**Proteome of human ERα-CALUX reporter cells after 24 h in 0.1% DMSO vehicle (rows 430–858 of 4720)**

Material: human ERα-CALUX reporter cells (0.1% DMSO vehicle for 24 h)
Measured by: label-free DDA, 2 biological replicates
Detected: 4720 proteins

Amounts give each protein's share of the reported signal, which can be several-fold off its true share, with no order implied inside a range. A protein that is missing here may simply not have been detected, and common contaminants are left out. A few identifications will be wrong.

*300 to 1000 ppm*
gene	accession
ABCF1	Q8NE71
ACAA2	P42765
ADAR	P55265
AGPS	O00116
ALDH18A1	P54886
AP2B1	P63010
ARCN1	P48444
ATP2A2	P16615
ATPAF1	Q5TC12
BLVRB	P30043
CACYBP	Q9HB71
CAD	P27708
CD44	P16070
CKAP5	Q14008
CRYAB	P02511
CTNND1	O60716
CTTN	Q14247
DCTN2	Q13561
DDX17	Q92841
DLST	P36957
EIF2S3/EIF2S3B	P41091
EIF4G2	P78344
EIF4H	Q15056
EPB41L3	Q9Y2J2
ERO1A	Q96HE7
FH	P07954
FSCN1	Q16658
G3BP2	Q9UN86
GCN1	Q92616
GLO1	Q04760
HNRNPAB	Q99729
HSD17B10	Q99714
LASP1	Q14847
MACROH2A1	O75367
MTHFD2	P13995
MYO1C	O00159
NOP56	O00567
P4HA1	P13674
PAGE2/PAGE2B	Q7Z2X7
PARK7	Q99497
PEBP1	P30086
PGRMC1	O00264
PPP1CA	P62136
PRDX3	P30048
PSMC5	P62195
PSMD3	O43242
PSMD6	Q15008
PUF60	Q9UHX1
QARS1	P47897
RAD23B	P54727
RANBP2	P49792
RBP1	P09455
RPL13A/RPL13AP3	P40429
RPL32	P62910
RPL9	P32969
RPN2	P04844
RPS17	P08708
RPS25	P62851
RSL1D1	O76021
RTN4	Q9NQC3
RUVBL2	Q9Y230
S100A10	P60903
SARS1	P49591
SEC22B	O75396
SMC1A	Q14683
SMC2	O95347
SMC3	Q9UQE7
SRRM2	Q9UQ35
SRSF1	Q07955
TOMM70	O94826
TPM4	A0A2R8Y5V9
TRAP1	Q12931
USO1	O60763
ZNF185	O15231

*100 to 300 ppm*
symbol	accession
ABCE1	P61221
ABI1	Q8IZP0
ABLIM1	O14639
ACAT1	P24752
ACIN1	Q9UKV3
ACSL3	O95573
ACTL6A	O96019
ACTR1A	P61163
ACTR2	P61160
ADD1	P35611
ADK	P55263
ADSL	P30566
AHSA1	O95433
AK2	P54819
AKAP12	Q02952
ALCAM	Q13740
ALDH1B1	P30837
ALDH7A1	P49419
AP2A1	O95782
API5	Q9BZZ5
APMAP	Q9HDC9
ARPC1B	C9K057
ASNS	P08243
ASPH	Q12797
ATP1B3	P54709
ATP5PO	P48047
B4DLN1	B4DLN1
BAG2	O95816
BTF3	P20290
BUB3	O43684
BYSL	Q13895
C1QBP	Q07021
CAND1	Q86VP6
CAPNS1	P04632
CARS1	P49589
CAST	P20810
CAT	P04040
CAV1	Q03135
CBX5	P45973
CCAR2	Q8N163
CCDC47	Q96A33
CD2AP	Q9Y5K6
CDC5L	Q99459
CDH2	P19022
CDV3	Q9UKY7
CELF1	Q92879
CHORDC1	Q9UHD1
CHTOP	Q9Y3Y2
CISD1	Q9NZ45
CLINT1	Q14677
CLTA	P09496
CNDP2	Q96KP4
CNP	P09543
COL12A1	Q99715
COPB2	P35606
COPG1	Q9Y678
CRYZ	Q08257
CTNNB1	P35222
CTPS1	P17812
CTSB	P07858
CUL4A	Q13619
CYB5B	O43169
CYFIP1	Q7L576
CYRIB	Q9NUQ9
DDB1	Q16531
DDX18	Q9NVP1
DDX27	Q96GQ7
DDX3X	O00571
DDX47	Q9H0S4
DDX6	P26196
DHX15	O43143
DIABLO	Q9NR28
DNAJA2	O60884
DNAJC9	Q8WXX5
DNM1L	O00429
DST	Q03001
DYNC1I2	Q13409
ECHS1	P30084
EFHD2	Q96C19
EHD1	Q9H4M9
EIF2A	Q9BY44
EIF2S2	P20042
EIF3D	O15371
EIF3G	O75821
EIF3H	O15372
EIF3I	Q13347
EIF3J	O75822
EIF4E	P06730
EIF5A/EIF5AL1	P63241
EIF6	P56537
ELOC	Q15369
EMD	P50402
ENAH	Q8N8S7
ERP44	Q9BS26
ETFA	P13804
ETFB	P38117
FADS2	O95864
FAF2	Q96CS3
FBL	P22087
FERMT2	Q96AC1
FKBP10	Q96AY3
FTSJ3	Q8IY81
FUBP3	Q96I24
GALNT2	Q10471
GART	P22102
GLRX3	O76003
GLUD1/GLUD2	P00367
GMPS	P49915
GNAI3	P08754
GNB2	P62879
GOLGB1	Q14789
GOT1	P17174
GPC1	P35052
GSTO1	P78417
H2AC20/H2AC18	Q16777
H2AC21	Q8IUE6
HCFC1	P51610
HDAC1	Q13547
HINT1	P49773
HM13	Q8TCT9
HNRNPA0	Q13151
HNRNPUL2	Q1KMD3
HP1BP3	Q5SSJ5
HSD17B4	P51659
HUWE1	Q7Z6Z7
IARS2	Q9NSE4
IDH1	O75874
IGF2BP2	Q9Y6M1
IKBIP	Q70UQ0
IPO5	O00410
IPO7	O95373
ITGA3	P26006
ITGAV	P06756
KHSRP	Q92945
LAMP1	P11279
LAP3	P28838
LARS1	Q9P2J5
LBR	Q14739
LETM1	O95202
LIG1	P18858
LIMA1	Q9UHB6
LMAN2	Q12907
LRP1	Q07954
LRPAP1	P30533
LRRFIP1	Q32MZ4
LTA4H	P09960
MAGEB2	O15479
MAGOH	P61326
MANF	P55145
MAP1A	P78559
MARCKSL1	P49006
MARS1	P56192
MAT2A	P31153
MCAM	P43121
ME2	P23368
MESD	Q14696
MLEC	Q14165
MSH6	P52701
MTA2	O94776
MTDH	Q86UE4
MTHFD1L	Q6UB35
MYL1/MYL3	P05976
NAP1L4	Q99733
NARS1	O43776
NCAM1	P13591
NCAPD2	Q15021
NCAPH	Q15003
NDRG1	Q92597
NHERF1	O14745
NIFK	Q9BYG3
NIN	Q8N4C6
NLN	Q9BYT8
NNMT	P40261
NNT	Q13423
NOP58	Q9Y2X3
NPEPPS	P55786
NQO1	P15559
NSF	P46459
NSFL1C	Q9UNZ2
NSUN2	Q08J23
NUCB2	P80303
NUCKS1	Q9H1E3
NUP214	P35658
NUP93	Q8N1F7
OAT	P04181
OLA1	Q9NTK5
P3H1	Q32P28
PAFAH1B3	Q15102
PAK2	Q13177
PARVA	Q9NVD7
PCK2	Q16822
PCNA	P12004
PCNP	Q8WW12
PDCD11	Q14690
PDCD6IP	Q8WUM4
PDHB	P11177
PDLIM4	P50479
PDS5A	Q29RF7
PEA15	Q15121
PGM1	P36871
PGRMC2	O15173
PITPNB	P48739
PLAA	Q9Y263
PLOD1	Q02809
PLOD2	O00469
PLS3	P13797
PLXNB2	O15031
PPIL1	Q9Y3C6
PPT1	P50897
PRDX2	P32119
PRDX4	Q13162
PRDX5	P30044
PRMT1	Q99873
PRMT5	O14744
PRPF6	O94906
PRRC2C	Q9Y520
PSMA3	P25788
PSMA6	P60900
PSMB1	P20618
PSMB4	P28070
PSMB5	P28074
PSMB7	Q99436
PSMD12	O00232
PSMD13	Q9UNM6
PSME1	Q06323
PSME2	Q9UL46
RAB10	P61026
RAB14	P61106
RAB2A	P61019
RAB5C	P51148
RAB6A	P20340
RAB7A	P51149
RAC1/RAC3/RAC2	P63000
RANGAP1	P46060
RAP1B/RAP1BL	P61224
RBBP7	Q16576
RBM14	Q96PK6
RCC2	Q9P258
RCN2	Q14257
RCN3	Q96D15
RDX	P35241
RNMT	O43148
ROCK2	O75116
RPA1	P27694
RPL11	P62913
RPL14	P50914
RPL18A	Q02543
RPL21	P46778
RPL28	P46779
RPL36	Q9Y3U8
RPS10	P46783
RPS15A	P62244
RPS21	P63220
RPS24	P62847
RPS26/RPS26P11	P62854
RPS27L	Q71UM5
RPS28	P62857
RRM1	P23921
RRP12	Q5JTH9
RUVBL1	Q9Y265
SAR1A	Q9NR31
SARNP	P82979
SCFD1	Q8WVM8
SCP2	P22307
SCRIB	Q14160
SEC31A	O94979
SEC61B	P60468
SF1	Q15637
SF3A3	Q12874
SF3B3	Q15393
SFXN3	Q9BWM7
SHMT2	P34897
SKP1	P63208
SLC25A3	Q00325
SLC29A1	Q99808
SLIRP	Q9GZT3
SMARCA5	O60264
SNAP23	O00161
SNRPA	P09012
SNRPA1	P09661
SNRPD1	P62314
SNRPD2	P62316
SNU13	P55769
SNW1	Q13573
SON	P18583
SPANXB1	Q9NS25
SPANXC/SPANXD	Q9NY87
SRP14	P37108
SRP68	Q9UHB9
SRP72	O76094
SRPRA	P08240
SRPRB	Q9Y5M8
SRRT	Q9BXP5
SRSF10	O75494
SRSF2	Q01130
SRSF5	Q13243
SRSF6	Q13247
SRSF7	Q16629
SSBP1	Q04837
SSR1	P43307
SSRP1	Q08945
STAT1	P42224
STAU1	O95793
SUGT1	Q9Y2Z0
SURF4	O15260
SYNPO	Q8N3V7
TALDO1	P37837
TARDBP	Q13148
TBCB	Q99426
TFAM	Q00059
TFG	Q92734
TIPRL	O75663
TMED10	P49755
TMED9	Q9BVK6
TMOD3	Q9NYL9
TMSB4X	P62328
TMX1	Q9H3N1
TNKS1BP1	Q9C0C2
TNPO1	Q92973
TOMM22	Q9NS69
TOP1	P11387
TOR1AIP1	Q5JTV8
TOR1AIP2	Q8NFQ8
TPD52L2	O43399
TSN	Q15631
TUBB2B	Q9BVA1
TUBB3	Q13509
TUBB4A	P04350
TWF1	Q12792
TWF2	Q6IBS0
TXLNA	P40222
TXN	P10599
TXNDC12	O95881
TXNL1	O43396
TXNRD1	Q16881
U2AF2	P26368
UBA2	Q9UBT2
UBAP2L	Q14157
UBE2V2	Q15819
UBR4	Q5T4S7
UBTF	P17480
UGDH	O60701
UPF1	Q92900
UQCRC1	P31930
UQCRC2	P22695
UQCRFS1/UQCRFS1P1	P47985
VAPB	O95292
VDAC3	Q9Y277
VPS35	Q96QK1
WDR1	O75083
XPO1	O14980
ZFR	Q96KR1
ZNF326	Q5BKZ1
ZNF638	Q14966
ZYX	Q15942